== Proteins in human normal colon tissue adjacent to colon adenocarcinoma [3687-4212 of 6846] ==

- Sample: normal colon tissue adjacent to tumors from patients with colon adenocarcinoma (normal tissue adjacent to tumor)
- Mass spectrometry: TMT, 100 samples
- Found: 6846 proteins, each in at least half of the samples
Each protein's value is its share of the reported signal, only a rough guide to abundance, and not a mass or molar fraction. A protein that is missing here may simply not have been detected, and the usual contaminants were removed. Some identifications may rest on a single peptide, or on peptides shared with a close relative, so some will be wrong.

rank	gene_name	protein_name	abundance (ppm)
3687	STX18	Syntaxin-18	23
3688	ZFPL1	Zinc finger protein-like 1	23
3689	MRPS14	Small ribosomal subunit protein uS14m	23
3690	SLC35B2	Adenosine 3'-phospho 5'-phosphosulfate transporter 1	23
3691	DENND4C	DENN domain-containing protein 4C	23
3692	FAM107B	Protein FAM107B	23
3693	SURF6	Surfeit locus protein 6	23
3694	COMTD1	Catechol O-methyltransferase domain-containing protein 1	23
3695	TMA16	Translation machinery-associated protein 16	23
3696	TSSC4	U5 small nuclear ribonucleoprotein TSSC4	23
3697	ZDHHC13	Palmitoyltransferase ZDHHC13	23
3698	KEAP1	Kelch-like ECH-associated protein 1	23
3699	ELOVL1	Very long chain fatty acid elongase 1	23
3700	CPSF3	Cleavage and polyadenylation specificity factor subunit 3	23
3701	TBC1D10B	TBC1 domain family member 10B	23
3702	PPAT	Amidophosphoribosyltransferase	23
3703	SDC4	Syndecan-4	23
3704	ERBIN	Erbin	23
3705	IGKV3-7	Probable non-functional immunoglobulin kappa variable 3-7	23
3706	ITCH	E3 ubiquitin-protein ligase Itchy homolog	23
3707	EXOSC6	Exosome complex component MTR3	23
3708	MISP3	Uncharacterized protein MISP3	23
3709	UBE3C	Ubiquitin-protein ligase E3C	23
3710	MGP	Matrix Gla protein	23
3711	SIN3A	Paired amphipathic helix protein Sin3a	23
3712	SERINC1	Serine incorporator 1	23
3713	HSBP1	Heat shock factor-binding protein 1	23
3714	ATG5	Autophagy protein 5	23
3715	RBBP5	Retinoblastoma-binding protein 5	23
3716	NAAA	N-acylethanolamine-hydrolyzing acid amidase	23
3717	LAMB3	Laminin subunit beta-3	23
3718	EPHB2	Ephrin type-B receptor 2	23
3719	LANCL2	LanC-like protein 2	23
3720	MIDEAS	Mitotic deacetylase-associated SANT domain protein	23
3721	PPP1R11	E3 ubiquitin-protein ligase PPP1R11	23
3722	AKAP13	A-kinase anchor protein 13	23
3723	PNO1	RNA-binding protein PNO1	23
3724	REG3A	Regenerating islet-derived protein 3-alpha	23
3725	THOC3	THO complex subunit 3	23
3726	THBS3	Thrombospondin-3	23
3727	YME1L1	ATP-dependent zinc metalloprotease YME1L1	23
3728	UBQLN4	Ubiquilin-4	23
3729	CD163L1	Scavenger receptor cysteine-rich type 1 protein M160	23
3730	CFP	Properdin	23
3731	ARL6IP4	ADP-ribosylation factor-like protein 6-interacting protein 4	23
3732	MTIF2	Translation initiation factor IF-2, mitochondrial	23
3733	LAMC2	Laminin subunit gamma-2	23
3734	DCK	Deoxycytidine kinase	23
3735	ERLEC1	Endoplasmic reticulum lectin 1	23
3736	PODN	Podocan	23
3737	RETN	Resistin	23
3738	PRRC2A	Protein PRRC2A	23
3739	MON1A	Vacuolar fusion protein MON1 homolog A	23
3740	LSG1	Large subunit GTPase 1 homolog	23
3741	SATB2	DNA-binding protein SATB2	23
3742	TMF1	TATA element modulatory factor	23
3743	EXOSC4	Exosome complex component RRP41	23
3744	KIAA2013	Uncharacterized protein KIAA2013	23
3745	NFIA	Nuclear factor 1 A-type	23
3746	PLSCR1	Phospholipid scramblase 1	23
3747	GALNT12	Polypeptide N-acetylgalactosaminyltransferase 12	23
3748	PLXDC2	Plexin domain-containing protein 2	23
3749	CHL1	Neural cell adhesion molecule L1-like protein	23
3750	LARP4B	La-related protein 4B	23
3751	TGFBRAP1	Transforming growth factor-beta receptor-associated protein 1	23
3752	ITPRID2	Protein ITPRID2	23
3753	SMAD2	Mothers against decapentaplegic homolog 2	23
3754	PYY	Peptide YY	23
3755	OSBPL2	Oxysterol-binding protein-related protein 2	23
3756	ERAP2	Endoplasmic reticulum aminopeptidase 2	23
3757	TTC19	Tetratricopeptide repeat protein 19, mitochondrial	23
3758	HBS1L	HBS1-like protein	23
3759	PAK4	Serine/threonine-protein kinase PAK 4	23
3760	MAP2K6	Dual specificity mitogen-activated protein kinase kinase 6	23
3761	MLYCD	Malonyl-CoA decarboxylase, mitochondrial	23
3762	ELMO2	Engulfment and cell motility protein 2	23
3763	ARHGAP45	Rho GTPase-activating protein 45	22
3764	SLC39A14	Metal cation symporter ZIP14	22
3765	FAM177A1	Protein FAM177A1	22
3766	COG2	Conserved oligomeric Golgi complex subunit 2	22
3767	CYP20A1	Cytochrome P450 20A1	22
3768	CDKN2AIP	CDKN2A-interacting protein	22
3769	KIFBP	KIF-binding protein	22
3770	AMPD3	AMP deaminase 3	22
3771	LRCH3	DISP complex protein LRCH3	22
3772	NIFK	MKI67 FHA domain-interacting nucleolar phosphoprotein	22
3773	UBE3A	Ubiquitin-protein ligase E3A	22
3774	NMD3	60S ribosomal export protein NMD3	22
3775	TMEM167A	Protein kish-A	22
3776	CDC73	Parafibromin	22
3777	SULT1A1	Sulfotransferase 1A1	22
3778	TCEA3	Transcription elongation factor A protein 3	22
3779	GON7	EKC/KEOPS complex subunit GON7	22
3780	THUMPD3	tRNA (guanine(6)-N(2))-methyltransferase THUMP3	22
3781	CLNS1A	Methylosome subunit pICln	22
3782	COMMD9	COMM domain-containing protein 9	22
3783	CXADR	Coxsackievirus and adenovirus receptor	22
3784	AVL9	Late secretory pathway protein AVL9 homolog	22
3785	COX19	Cytochrome c oxidase assembly protein COX19	22
3786	NF1	Neurofibromin	22
3787	MPZ	Myelin protein P0	22
3788	RASA1	Ras GTPase-activating protein 1	22
3789	TRIP12	E3 ubiquitin-protein ligase TRIP12	22
3790	ARMH3	Armadillo-like helical domain-containing protein 3	22
3791	RMDN2	Regulator of microtubule dynamics protein 2	22
3792	CMC2	COX assembly mitochondrial protein 2 homolog	22
3793	HARS2	Histidine--tRNA ligase, mitochondrial	22
3794	NCBP2	Nuclear cap-binding protein subunit 2	22
3795	LIMD1	LIM domain-containing protein 1	22
3796	VPS45	Vacuolar protein sorting-associated protein 45	22
3797	SEPTIN1	Septin-1	22
3798	SH3D19	SH3 domain-containing protein 19	22
3799	OVCA2	Esterase OVCA2	22
3800	WNK2	Serine/threonine-protein kinase WNK2	22
3801	CNNM4	Metal transporter CNNM4	22
3802	NT5DC3	5'-nucleotidase domain-containing protein 3	22
3803	AMACR	Alpha-methylacyl-CoA racemase	22
3804	GNPDA2	Glucosamine-6-phosphate deaminase 2	22
3805	DPYD	Dihydropyrimidine dehydrogenase [NADP(+)]	22
3806	TMEM141	Transmembrane protein 141	22
3807	WRNIP1	ATPase WRNIP1	22
3808	RBM26	RNA-binding protein 26	22
3809	DMPK	Myotonin-protein kinase	22
3810	FCER1G	High affinity immunoglobulin epsilon receptor subunit gamma	22
3811	PUS1	Pseudouridylate synthase 1 homolog	22
3812	IFIT3	Interferon-induced protein with tetratricopeptide repeats 3	22
3813	TMEM120A	Transmembrane protein 120A	22
3814	RPF2	Ribosome production factor 2 homolog	22
3815	MMP2	72 kDa type IV collagenase	22
3816	LRCH4	Leucine-rich repeat and calponin homology domain-containing protein 4	22
3817	NRDC	Nardilysin	22
3818	CDC42EP1	Cdc42 effector protein 1	22
3819	IGFBP5	Insulin-like growth factor-binding protein 5	22
3820	NUDT16	U8 snoRNA-decapping enzyme	22
3821	PTP4A2	Protein tyrosine phosphatase type IVA 2	22
3822	PRR15	Proline-rich protein 15	22
3823	P2RX4	P2X purinoceptor 4	22
3824	MID1	E3 ubiquitin-protein ligase Midline-1	22
3825	PPIL3	Peptidyl-prolyl cis-trans isomerase-like 3	22
3826	SEPHS2	Selenide, water dikinase 2	22
3827	CEBPZ	CCAAT/enhancer-binding protein zeta	22
3828	GPAA1	GPI-anchor transamidase component GPAA1	22
3829	COQ3	Ubiquinone biosynthesis O-methyltransferase, mitochondrial	22
3830	PLEKHA5	Pleckstrin homology domain-containing family A member 5	22
3831	IGFBP4	Insulin-like growth factor-binding protein 4	22
3832	CMC1	COX assembly mitochondrial protein homolog	22
3833	CDK5	Cyclin-dependent kinase 5	22
3834	INPP5D	Phosphatidylinositol 3,4,5-trisphosphate 5-phosphatase 1	22
3835	CANT1	Soluble calcium-activated nucleotidase 1	22
3836	CPSF2	Cleavage and polyadenylation specificity factor subunit 2	22
3837	EXOSC1	Exosome complex component CSL4	22
3838	SMYD5	Protein-lysine N-trimethyltransferase SMYD5	22
3839	COG4	Conserved oligomeric Golgi complex subunit 4	22
3840	INPP4A	Inositol polyphosphate-4-phosphatase type I A	22
3841	YIPF4	Protein YIPF4	22
3842	ENSG00000152061		22
3843	DNAJC1	DnaJ homolog subfamily C member 1	22
3844	FXN	Frataxin, mitochondrial	21
3845	SHFL	Shiftless antiviral inhibitor of ribosomal frameshifting protein	21
3846	TNFSF13B	Tumor necrosis factor ligand superfamily member 13B	21
3847	GUCY1B1	Guanylate cyclase soluble subunit beta-1	21
3848	CFHR1	Complement factor H-related protein 1	21
3849	CRLF3	Cytokine receptor-like factor 3	21
3850	NCSTN	Nicastrin	21
3851	YIF1A	Protein YIF1A	21
3852	POP1	Ribonucleases P/MRP protein subunit POP1	21
3853	WASHC3	WASH complex subunit 3	21
3854	UPF2	Regulator of nonsense transcripts 2	21
3855	GHDC	GH3 domain-containing protein	21
3856	ACAD10	Acyl-CoA dehydrogenase family member 10	21
3857	PIGK	GPI-anchor transamidase	21
3858	NELFA	Negative elongation factor A	21
3859	SLFN5	Schlafen family member 5	21
3860	PTK2B	Protein-tyrosine kinase 2-beta	21
3861	HID1	Protein HID1	21
3862	SULF1	Extracellular sulfatase Sulf-1	21
3863	ARMCX3	Armadillo repeat-containing X-linked protein 3	21
3864	STK26	Serine/threonine-protein kinase 26	21
3865	UBAC1	Ubiquitin-associated domain-containing protein 1	21
3866	TIA1	Cytotoxic granule associated RNA binding protein TIA1	21
3867	DDX56	Probable ATP-dependent RNA helicase DDX56	21
3868	IGLL1	Immunoglobulin lambda-like polypeptide 1	21
3869	FXR2	RNA-binding protein FXR2	21
3870	PLCD3	1-phosphatidylinositol 4,5-bisphosphate phosphodiesterase delta-3	21
3871	ARMC1	Armadillo repeat-containing protein 1	21
3872	TMX4	Thioredoxin-related transmembrane protein 4	21
3873	DECR2	Peroxisomal 2,4-dienoyl-CoA reductase [(3E)-enoyl-CoA-producing]	21
3874	TDRD3	Tudor domain-containing protein 3	21
3875	C2	Complement C2	21
3876	RNF185	E3 ubiquitin-protein ligase RNF185	21
3877	NUP188	Nucleoporin NUP188	21
3878	ZC2HC1A	Zinc finger C2HC domain-containing protein 1A	21
3879	PCBD2	Pterin-4-alpha-carbinolamine dehydratase 2	21
3880	DCAF7	DDB1- and CUL4-associated factor 7	21
3881	KCNMA1	Calcium-activated potassium channel subunit alpha-1	21
3882	CHMP6	Charged multivesicular body protein 6	21
3883	ABCF3	ATP-binding cassette sub-family F member 3	21
3884	ITPK1	Inositol-tetrakisphosphate 1-kinase	21
3885	ARSA	Arylsulfatase A	21
3886	RPS6KA4	Ribosomal protein S6 kinase alpha-4	21
3887	KCNAB2	Voltage-gated potassium channel subunit beta-2	21
3888	UBXN7	UBX domain-containing protein 7	21
3889	PRSS23	Serine protease 23	21
3890	BTAF1	TATA-binding protein-associated factor 172	21
3891	ENSG00000181222		21
3892	EML3	Echinoderm microtubule-associated protein-like 3	21
3893	CLASP1	CLIP-associating protein 1	21
3894	XPOT	Exportin-T	21
3895	CARD19	Caspase recruitment domain-containing protein 19	21
3896	CERS2	Ceramide synthase 2	21
3897	CDX2	Homeobox protein CDX-2	21
3898	ORC3	Origin recognition complex subunit 3	21
3899	PPP2R5C	Serine/threonine-protein phosphatase 2A 56 kDa regulatory subunit gamma isoform	21
3900	TAPBPL	Tapasin-related protein	21
3901	OARD1	ADP-ribose glycohydrolase OARD1	21
3902	MON2	Protein MON2 homolog	21
3903	RNMT	mRNA cap guanine-N(7) methyltransferase	21
3904	PYCR3	Pyrroline-5-carboxylate reductase 3	21
3905	PACS1	Phosphofurin acidic cluster sorting protein 1	21
3906	DNMT1	DNA (cytosine-5)-methyltransferase 1	21
3907	ASCC2	Activating signal cointegrator 1 complex subunit 2	21
3908	ERBB2	Receptor tyrosine-protein kinase erbB-2	21
3909	TUT4	Terminal uridylyltransferase 4	21
3910	GALNT1	Polypeptide N-acetylgalactosaminyltransferase 1	21
3911	PCID2	PCI domain-containing protein 2	21
3912	SZRD1	SUZ RNA-binding domain-containing	21
3913	CDA	Cytidine deaminase	21
3914	YTHDC1	YTH domain-containing protein 1	21
3915	NUP88	Nuclear pore complex protein Nup88	21
3916	JAM3	Junctional adhesion molecule C	21
3917	MVB12A	Multivesicular body subunit 12A	21
3918	CD248	Endosialin	21
3919	TIGAR	Fructose-2,6-bisphosphatase TIGAR	21
3920	MTHFD2	Bifunctional methylenetetrahydrofolate dehydrogenase/cyclohydrolase, mitochondrial	21
3921	CHCHD4	Mitochondrial intermembrane space import and assembly protein 40	21
3922	GALNS	N-acetylgalactosamine-6-sulfatase	21
3923	UBR1	E3 ubiquitin-protein ligase UBR1	21
3924	RHOT1	Mitochondrial Rho GTPase 1	21
3925	SHOC2	Leucine-rich repeat protein SHOC-2	21
3926	OAS1	2'-5'-oligoadenylate synthase 1	21
3927	CFHR5	Complement factor H-related protein 5	21
3928	CLIC5	Chloride intracellular channel protein 5	21
3929	XAB2	Pre-mRNA-splicing factor SYF1	21
3930	AACS	Acetoacetyl-CoA synthetase	21
3931	CSTF3	Cleavage stimulation factor subunit 3	21
3932	GSKIP	GSK3B-interacting protein	21
3933	NOC2L	Nucleolar complex protein 2 homolog	21
3934	SLC9A1	Sodium/hydrogen exchanger 1	21
3935	COMMD6	COMM domain-containing protein 6	21
3936	OSGEP	tRNA N6-adenosine threonylcarbamoyltransferase	21
3937	IRF6	Interferon regulatory factor 6	20
3938	IGHV3-64D	Immunoglobulin heavy variable 3-64D	20
3939	VPS37B	Vacuolar protein sorting-associated protein 37B	20
3940	LITAF	Lipopolysaccharide-induced tumor necrosis factor-alpha factor	20
3941	IRF2BP1	Interferon regulatory factor 2-binding protein 1	20
3942	LCP2	Lymphocyte cytosolic protein 2	20
3943	DNAJC2	DnaJ homolog subfamily C member 2	20
3944	PPFIBP1	Liprin-beta-1	20
3945	QSOX2	Sulfhydryl oxidase 2	20
3946	NADSYN1	Glutamine-dependent NAD(+) synthetase	20
3947	LRRFIP2	Leucine-rich repeat flightless-interacting protein 2	20
3948	MRPL54	Large ribosomal subunit protein mL54	20
3949	TP53RK	EKC/KEOPS complex subunit TP53RK	20
3950	REEP3	Receptor expression-enhancing protein 3	20
3951	P4HA2	Prolyl 4-hydroxylase subunit alpha-2	20
3952	PLEKHA7	Pleckstrin homology domain-containing family A member 7	20
3953	TMED3	Transmembrane emp24 domain-containing protein 3	20
3954	SPECC1	Cytospin-B	20
3955	AGPAT2	1-acyl-sn-glycerol-3-phosphate acyltransferase beta	20
3956	DOCK10	Dedicator of cytokinesis protein 10	20
3957	SP100	Nuclear autoantigen Sp-100	20
3958	ELF1	ETS-related transcription factor Elf-1	20
3959	UTP11	Probable U3 small nucleolar RNA-associated protein 11	20
3960	TNPO2	Transportin-2	20
3961	MCRIP1	Mapk-regulated corepressor-interacting protein 1	20
3962	C12orf57	Protein C10	20
3963	CBL	E3 ubiquitin-protein ligase CBL	20
3964	FAS	Tumor necrosis factor receptor superfamily member 6	20
3965	GABARAP	Gamma-aminobutyric acid receptor-associated protein	20
3966	MKI67	Proliferation marker protein Ki-67	20
3967	THSD4	Thrombospondin type-1 domain-containing protein 4	20
3968	SIPA1L1	Signal-induced proliferation-associated 1-like protein 1	20
3969	CDK6	Cyclin-dependent kinase 6	20
3970	COG7	Conserved oligomeric Golgi complex subunit 7	20
3971	ENSG00000160695		20
3972	COMMD5	COMM domain-containing protein 5	20
3973	TOR1B	Torsin-1B	20
3974	BTD	Biotinidase	20
3975	FYB1	FYN-binding protein 1	20
3976	DPF2	Zinc finger protein ubi-d4	20
3977	TRAPPC8	Trafficking protein particle complex subunit 8	20
3978	RENBP	N-acylglucosamine 2-epimerase	20
3979	CD2BP2	CD2 antigen cytoplasmic tail-binding protein 2	20
3980	STX3	Syntaxin-3	20
3981	STRN4	Striatin-4	20
3982	HSF1	Heat shock factor protein 1	20
3983	NUP85	Nuclear pore complex protein Nup85	20
3984	DHX36	ATP-dependent DNA/RNA helicase DHX36	20
3985	ACSM3	Acyl-coenzyme A synthetase ACSM3, mitochondrial	20
3986	MAD2L1	Mitotic spindle assembly checkpoint protein MAD2A	20
3987	MTIF3	Translation initiation factor IF-3, mitochondrial	20
3988	VPS26C	Vacuolar protein sorting-associated protein 26C	20
3989	CD177	CD177 antigen	20
3990	RALGAPB	Ral GTPase-activating protein subunit beta	20
3991	POLR2D	DNA-directed RNA polymerase II subunit RPB4	20
3992	GALNT5	Polypeptide N-acetylgalactosaminyltransferase 5	20
3993	USP47	Ubiquitin carboxyl-terminal hydrolase 47	20
3994	SELENOP	Selenoprotein P	20
3995	PAAF1	Proteasomal ATPase-associated factor 1	20
3996	SMC4	Structural maintenance of chromosomes protein 4	20
3997	PLOD2	Procollagen-lysine,2-oxoglutarate 5-dioxygenase 2	20
3998	ADAM9	Disintegrin and metalloproteinase domain-containing protein 9	20
3999	PNKD	Probable thioesterase PNKD	20
4000	POLR3B	DNA-directed RNA polymerase III subunit RPC2	20
4001	TIMM21	Mitochondrial import inner membrane translocase subunit Tim21	20
4002	SLAIN2	SLAIN motif-containing protein 2	20
4003	RFC2	Replication factor C subunit 2	20
4004	PPOX	Protoporphyrinogen oxidase	20
4005	CEMIP2	Cell surface hyaluronidase CEMIP2	20
4006	MOV10	Helicase MOV-10	20
4007	PSME3IP1	PSME3-interacting protein	20
4008	POLR2L	DNA-directed RNA polymerases I, II, and III subunit RPABC5	20
4009	MAN1A2	Mannosyl-oligosaccharide 1,2-alpha-mannosidase IB	20
4010	ZC3H7A	Zinc finger CCCH domain-containing protein 7A	20
4011	TMEM87B	Transmembrane protein 87B	20
4012	DDC	Aromatic-L-amino-acid decarboxylase	20
4013	THOC5	THO complex subunit 5	20
4014	CDCP1	CUB domain-containing protein 1	20
4015	TBC1D4	TBC1 domain family member 4	19
4016	ME3	NADP-dependent malic enzyme, mitochondrial	19
4017	EIPR1	EARP and GARP complex-interacting protein 1	19
4018	OTC	Ornithine transcarbamylase, mitochondrial	19
4019	MICALL2	MICAL-like protein 2	19
4020	DAPK3	Death-associated protein kinase 3	19
4021	DENND2D	DENN domain-containing protein 2D	19
4022	MTHFD1L	Monofunctional C1-tetrahydrofolate synthase, mitochondrial	19
4023	NIPBL	Nipped-B-like protein	19
4024	ACOT8	Acyl-coenzyme A thioesterase 8	19
4025	TRAF2	TNF receptor-associated factor 2	19
4026	TOMM6	Mitochondrial import receptor subunit TOM6 homolog	19
4027	CEPT1	Choline/ethanolaminephosphotransferase 1	19
4028	METTL26	Methyltransferase-like 26	19
4029	IGHV3-35	Probable non-functional immunoglobulin heavy variable 3-35	19
4030	SORT1	Sortilin	19
4031	EMC4	ER membrane protein complex subunit 4	19
4032	TMED1	Transmembrane emp24 domain-containing protein 1	19
4033	IFIT5	Interferon-induced protein with tetratricopeptide repeats 5	19
4034	TAP2	Antigen peptide transporter 2	19
4035	ATP1A2	Sodium/potassium-transporting ATPase subunit alpha-2	19
4036	SCAF11	Protein SCAF11	19
4037	PLA2G4A	Cytosolic phospholipase A2	19
4038	MSR1	Macrophage scavenger receptor types I and II	19
4039	REG1A	Lithostathine-1-alpha	19
4040	BNIP1	Vesicle transport protein SEC20	19
4041	GATAD2B	Transcriptional repressor p66-beta	19
4042	FDFT1	Squalene synthase	19
4043	ZNF787	Zinc finger protein 787	19
4044	STAG1	Cohesin subunit SA-1	19
4045	ECSIT	Evolutionarily conserved signaling intermediate in Toll pathway, mitochondrial	19
4046	CHCHD10	Coiled-coil-helix-coiled-coil-helix domain-containing protein 10, mitochondrial	19
4047	RPL7L1	Ribosomal protein uL30-like	19
4048	PADI4	Protein-arginine deiminase type-4	19
4049	QTRT1	Queuine tRNA-ribosyltransferase catalytic subunit 1	19
4050	DNTTIP2	Deoxynucleotidyltransferase terminal-interacting protein 2	19
4051	PPP1R9B	Neurabin-2	19
4052	CD276	CD276 antigen	19
4053	NCBP3	Nuclear cap-binding protein subunit 3	19
4054	RHOB	Rho-related GTP-binding protein RhoB	19
4055	TRUB1	Pseudouridylate synthase TRUB1	19
4056	NELFE	Negative elongation factor E	19
4057	WDR12	Ribosome biogenesis protein WDR12	19
4058	NEMF	Ribosome quality control complex subunit NEMF	19
4059	SPTLC2	Serine palmitoyltransferase 2	19
4060	HTT	Huntingtin	19
4061	WIPF2	WAS/WASL-interacting protein family member 2	19
4062	SLC67A1	Solute carrier family 67 member A1	19
4063	SPRYD7	SPRY domain-containing protein 7	19
4064	GGPS1	Geranylgeranyl pyrophosphate synthase	19
4065	WWP2	NEDD4-like E3 ubiquitin-protein ligase WWP2	19
4066	MTMR6	Phosphatidylinositol-3,5-bisphosphate 3-phosphatase MTMR6	19
4067	GATD1	Glutamine amidotransferase-like class 1 domain-containing protein 1	19
4068	CWC22	Pre-mRNA-splicing factor CWC22 homolog	19
4069	RIPK3	Receptor-interacting serine/threonine-protein kinase 3	19
4070	SLC12A9	Solute carrier family 12 member 9	19
4071	DHRS9	Dehydrogenase/reductase SDR family member 9	19
4072	PARP10	Protein mono-ADP-ribosyltransferase PARP10	19
4073	SMC2	Structural maintenance of chromosomes protein 2	19
4074	LYRM4	LYR motif-containing protein 4	19
4075	ZNF330	Zinc finger protein 330	19
4076	SERPINE2	Glia-derived nexin	19
4077	ADA2	Adenosine deaminase 2	19
4078	MMAA	Methylmalonic aciduria type A protein, mitochondrial	19
4079	MAX	Protein max	19
4080	MAN1B1	Endoplasmic reticulum mannosyl-oligosaccharide 1,2-alpha-mannosidase	19
4081	PUS7	Pseudouridylate synthase 7 homolog	19
4082	DNAJA4	DnaJ homolog subfamily A member 4	19
4083	BCL10	B-cell lymphoma/leukemia 10	19
4084	MSH3	DNA mismatch repair protein Msh3	19
4085	ATG16L1	Autophagy-related protein 16-1	19
4086	IFIH1	Interferon-induced helicase C domain-containing protein 1	19
4087	FGF2	Fibroblast growth factor 2	19
4088	IGFALS	Insulin-like growth factor-binding protein complex acid labile subunit	19
4089	KPNA2	Importin subunit alpha-1	19
4090	B3GNT6	Acetylgalactosaminyl-O-glycosyl-glycoprotein beta-1,3-N-acetylglucosaminyltransferase	19
4091	PCDH1	Protocadherin-1	19
4092	ZMYND8	MYND-type zinc finger-containing chromatin reader ZMYND8	19
4093	PUM3	Pumilio homolog 3	19
4094	BRCC3	Lys-63-specific deubiquitinase BRCC36	19
4095	CNOT3	CCR4-NOT transcription complex subunit 3	19
4096	RBBP6	E3 ubiquitin-protein ligase RBBP6	19
4097	SDC2	Syndecan-2	19
4098	AAGAB	Alpha- and gamma-adaptin-binding protein p34	19
4099	NBN	Nibrin	19
4100	DHODH	Dihydroorotate dehydrogenase (quinone), mitochondrial	19
4101	NFYC	Nuclear transcription factor Y subunit gamma	19
4102	A1CF	APOBEC1 complementation factor	18
4103	TP53I11	Tumor protein p53-inducible protein 11	18
4104	HAT1	Histone acetyltransferase type B catalytic subunit	18
4105	SDAD1	Protein SDA1 homolog	18
4106	PTER	N-acetyltaurine hydrolase	18
4107	ISLR	Immunoglobulin superfamily containing leucine-rich repeat protein	18
4108	PNKP	Bifunctional polynucleotide phosphatase/kinase	18
4109	TSPAN15	Tetraspanin-15	18
4110	MRPL12	Large ribosomal subunit protein bL12m	18
4111	WDR91	WD repeat-containing protein 91	18
4112	HEATR5B	HEAT repeat-containing protein 5B	18
4113	EIF4G3	Eukaryotic translation initiation factor 4 gamma 3	18
4114	CFAP20	Cilia- and flagella-associated protein 20	18
4115	MPZL1	Myelin protein zero-like protein 1	18
4116	PAG1	Phosphoprotein associated with glycosphingolipid-enriched microdomains 1	18
4117	RTF2	Replication termination factor 2	18
4118	RNASEH2A	Ribonuclease H2 subunit A	18
4119	AGO1	Protein argonaute-1	18
4120	MDC1	Mediator of DNA damage checkpoint protein 1	18
4121	TBC1D13	TBC1 domain family member 13	18
4122	ENPP4	Bis(5'-adenosyl)-triphosphatase ENPP4	18
4123	PRAF2	PRA1 family protein 2	18
4124	SMPX	Small muscular protein	18
4125	KIF16B	Kinesin-like protein KIF16B	18
4126	NOP16	Nucleolar protein 16	18
4127	ZFYVE19	Abscission/NoCut checkpoint regulator	18
4128	COG8	Conserved oligomeric Golgi complex subunit 8	18
4129	PAXBP1	PAX3- and PAX7-binding protein 1	18
4130	DNAAF5	Dynein axonemal assembly factor 5	18
4131	CMTR1	Cap-specific mRNA (nucleoside-2'-O-)-methyltransferase 1	18
4132	XPC	DNA repair protein complementing XP-C cells	18
4133	RTF1	RNA polymerase-associated protein RTF1 homolog	18
4134	ARAP1	Arf-GAP with Rho-GAP domain, ANK repeat and PH domain-containing protein 1	18
4135	LPXN	Leupaxin	18
4136	ANKRD13A	Ankyrin repeat domain-containing protein 13A	18
4137	COMMD1	COMM domain-containing protein 1	18
4138	APOL3	Apolipoprotein L3	18
4139	SIPA1	Signal-induced proliferation-associated protein 1	18
4140	EMG1	Ribosomal RNA small subunit methyltransferase NEP1	18
4141	NFIX	Nuclear factor 1 X-type	18
4142	ASAP2	Arf-GAP with SH3 domain, ANK repeat and PH domain-containing protein 2	18
4143	RING1	E3 ubiquitin-protein ligase RING1	18
4144	SIRT5	NAD-dependent protein deacylase sirtuin-5, mitochondrial	18
4145	CGGBP1	CGG triplet repeat-binding protein 1	18
4146	ALG11	GDP-Man:Man(3)GlcNAc(2)-PP-Dol alpha-1,2-mannosyltransferase	18
4147	CNOT9	CCR4-NOT transcription complex subunit 9	18
4148	PSMG1	Proteasome assembly chaperone 1	18
4149	FIBP	Acidic fibroblast growth factor intracellular-binding protein	18
4150	RSRC2	Arginine/serine-rich coiled-coil protein 2	18
4151	PAF1	RNA polymerase II-associated factor 1 homolog	18
4152	MVK	Mevalonate kinase	18
4153	MIEN1	Migration and invasion enhancer 1	18
4154	GOLGA5	Golgin subfamily A member 5	18
4155	MSRB2	Methionine-R-sulfoxide reductase B2, mitochondrial	18
4156	ISG20	Interferon-stimulated gene 20 kDa protein	18
4157	PCP4	Calmodulin regulator protein PCP4	18
4158	DDB2	DNA damage-binding protein 2	18
4159	OMA1	Metalloendopeptidase OMA1, mitochondrial	18
4160	SORL1	Sortilin-related receptor	18
4161	PLIN2	Perilipin-2	18
4162	FARP2	FERM, ARHGEF and pleckstrin domain-containing protein 2	18
4163	SCRN2	Secernin-2	18
4164	PROM1	Prominin-1	18
4165	GTF3C1	General transcription factor 3C polypeptide 1	18
4166	HMCN2	Hemicentin-2	18
4167	FTO	Alpha-ketoglutarate-dependent dioxygenase FTO	18
4168	BAIAP2	BAR/IMD domain-containing adapter protein 2	18
4169	ANKS1A	Ankyrin repeat and SAM domain-containing protein 1A	18
4170	UBE2H	Ubiquitin-conjugating enzyme E2 H	18
4171	MYD88	Myeloid differentiation primary response protein MyD88	18
4172	NCDN	Neurochondrin	18
4173	WIPI2	WD repeat domain phosphoinositide-interacting protein 2	18
4174	PKN1	Serine/threonine-protein kinase N1	18
4175	INTS3	Integrator complex subunit 3	18
4176	GTF3C4	General transcription factor 3C polypeptide 4	18
4177	BCKDK	Branched-chain alpha-ketoacid dehydrogenase kinase	18
4178	SMARCA2	SWI/SNF-related matrix-associated actin-dependent regulator of chromatin subfamily A member 2	18
4179	RBKS	Ribokinase	18
4180	LMAN2L	VIP36-like protein	18
4181	KLF5	Krueppel-like factor 5	18
4182	MAPK9	Mitogen-activated protein kinase 9	18
4183	ARHGEF6	Rho guanine nucleotide exchange factor 6	18
4184	DEPTOR	DEP domain-containing mTOR-interacting protein	18
4185	FBXO22	F-box only protein 22	18
4186	TRIM26	Tripartite motif-containing protein 26	18
4187	ENG	Endoglin	18
4188	DDX10	Probable ATP-dependent RNA helicase DDX10	18
4189	CC2D1B	Coiled-coil and C2 domain-containing protein 1B	18
4190	STAP2	Signal-transducing adaptor protein 2	18
4191	RFC3	Replication factor C subunit 3	18
4192	TBK1	Serine/threonine-protein kinase TBK1	18
4193	FCSK	L-fucose kinase	18
4194	CRYZL1	Quinone oxidoreductase-like protein 1	18
4195	STX8	Syntaxin-8	17
4196	INPPL1	Phosphatidylinositol 3,4,5-trisphosphate 5-phosphatase 2	17
4197	TRAPPC6B	Trafficking protein particle complex subunit 6B	17
4198	NIPSNAP3A	Protein NipSnap homolog 3A	17
4199	DDR1	Epithelial discoidin domain-containing receptor 1	17
4200	NMNAT1	Nicotinamide/nicotinic acid mononucleotide adenylyltransferase 1	17
4201	ERG28	Ergosterol biosynthetic protein 28 homolog	17
4202	CDK1	Cyclin-dependent kinase 1	17
4203	EXOSC3	Exosome complex component RRP40	17
4204	SAMD9	Sterile alpha motif domain-containing protein 9	17
4205	ADI1	Acireductone dioxygenase	17
4206	CAPN7	Calpain-7	17
4207	MX2	Interferon-induced GTP-binding protein Mx2	17
4208	GPC6	Glypican-6	17
4209	ANAPC7	Anaphase-promoting complex subunit 7	17
4210	PIP4K2B	Phosphatidylinositol 5-phosphate 4-kinase type-2 beta	17
4211	AP1G2	AP-1 complex subunit gamma-like 2	17
4212	SASH3	SAM and SH3 domain-containing protein 3	17